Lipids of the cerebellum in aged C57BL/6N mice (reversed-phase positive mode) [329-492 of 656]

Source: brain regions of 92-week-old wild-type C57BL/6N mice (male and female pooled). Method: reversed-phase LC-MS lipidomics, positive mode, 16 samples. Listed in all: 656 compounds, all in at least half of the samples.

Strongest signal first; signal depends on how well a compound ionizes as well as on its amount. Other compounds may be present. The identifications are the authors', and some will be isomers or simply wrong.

rank	compound
329	HexCer 18:2;O2/20:0
330	LPE O-16:1 or LPE P-16:0
331	DG 20:0_20:4
332	LPC 24:0
333	TG 16:0_18:1_18:2
334	DG 18:1_22:4
335	PE P-40:3 or PE O-40:4
336	Cer 18:0;O2/18:0
337	PC 35:2
338	Sphinganine
339	PC 39:5
340	PS 41:1
341	PE 42:9
342	PC 14:0_16:1
343	PE O-35:2 or PE P-35:1
344	PC 32:2
345	PI-Cer d38:4;O
346	SHexCer 18:0;O2/24:1
347	PC O-38:5 or PC P-38:4
348	PC 43:1
349	PE 46:12
350	PC 34:3
351	HexCer 18:0;O2/22:1
352	PC 38:4
353	PC 36:0
354	HexCer 18:1;O2/19:0
355	PC 41:7
356	Hex2Cer 18:1;O2/18:0
357	DG 17:0_18:1
358	PE O-40:8
359	PG 16:0_16:0
360	Cer 18:1;O2/24:0
361	HexCer 19:2;O2/24:0
362	TG 18:0_18:1_22:6
363	PC 24:0_18:2
364	PC 60:6
365	HexCer 18:0;O2/18:0
366	LPC 20:0
367	TG 18:0_18:1_18:2
368	LPC 18:2
369	PC 24:1_18:2
370	PC 44:7
371	SM 44:2;O2
372	PE O-34:0
373	Cer 18:2;O2/24:1
374	TG 16:0_16:1_18:1
375	PE 22:0_18:1
376	TG O-56:13
377	PS 42:10
378	PC 14:0_20:4
379	TG 16:0_22:4_22:6
380	CAR 20:1
381	PS 36:3
382	CE 22:6
383	TG 14:0_16:0_18:1
384	SHexCer 18:1;O2/23:1
385	TG 18:0_22:6_22:6
386	PE 36:5
387	LPC 20:1
388	SHexCer d36:2
389	DG 32:1
390	PC 14:0_22:6
391	HexCer 18:1;O2/26:0
392	PE O-39:1 or PE P-39:0
393	Cer 18:2;O2/20:0
394	SM 34:1;O3
395	DG 34:2
396	SHexCer 18:1;O2/20:0;O
397	HexCer 18:2;O2/18:0
398	PC 43:4
399	DG 23:0_18:1
400	HexCer 17:1;O3/24:0;O
401	PC 37:5
402	PE 37:1
403	PC P-40:7 or PC O-40:8
404	PC 42:0
405	PC 43:5
406	PE 42:5
407	PC O-39:2 or PC P-39:1
408	PC 32:0
409	PE 18:0_24:4
410	LPE 20:0
411	PC 44:1
412	PC 56:6
413	LPC 22:0
414	TG 16:0_18:0_20:4
415	Sphingosine 20:1
416	TG 18:0_18:0_22:6
417	PE 40:3
418	HexCer 18:0;O2/20:0
419	CAR 16:1
420	PC P-34:2 or PC O-34:3
421	SM 39:1;O2
422	PC O-55:6 or PC P-55:5
423	PI 37:4
424	Cer 40:1;O2
425	SM 18:0;O2/23:0
426	SM 36:3;O2
427	PS 42:6
428	SHexCer 18:1;O2/18:0;O
429	PC O-30:7 or PC P-30:6
430	PC 46:12
431	TG 56:0
432	PC 15:0_18:2
433	PC 37:6
434	TG 16:0_18:1_20:4
435	PC 39:4
436	PI 40:4
437	PC 58:12
438	TG 18:0_18:0_20:4
439	CAR 22:6
440	SM 41:2;O2
441	LPE 16:1
442	TG 18:0_18:1_20:4
443	LPC 24:1
444	PC 35:4
445	TG 16:0_18:1_22:0
446	Cer 18:1;O2/22:0
447	SM 33:1;O2
448	TG 56:5
449	BMP 18:1_22:6
450	PI-Cer d40:0;O
451	SM 42:4;O2
452	HexCer d46:4
453	PC 46:10
454	PC O-42:4 or PC P-42:3
455	PC 32:3
456	TG 18:1_18:1_18:2
457	SHexCer 18:1;O2/26:1
458	PC 52:6
459	PE 38:7
460	PC 42:4
461	CAR 20:0
462	SHexCer 18:0;O2/24:0
463	PE 36:0
464	LPE 22:1
465	PS 34:2
466	Cer 37:1;O2
467	PI 40:7
468	PC 37:3
469	PE O-36:4 or PE P-36:3
470	PC 15:0_20:4
471	PI 36:5
472	LPC 16:1
473	PI 36:2
474	PE P-18:0_24:5 or PE O-18:1_24:5
475	PC 39:7
476	LPC 23:0
477	PS 42:4
478	PC 37:4
479	PC O-38:1
480	DG 16:0_22:6
481	TG 18:1_18:1_22:6
482	TG 16:0_20:4_22:6
483	PC 35:3
484	PC 60:7
485	DG 18:1_26:1
486	PC 41:3
487	PG 38:6
488	LPC 22:1
489	TG 15:0_18:2_18:2
490	LPC 19:0
491	TG 46:1
492	PC 26:1_20:4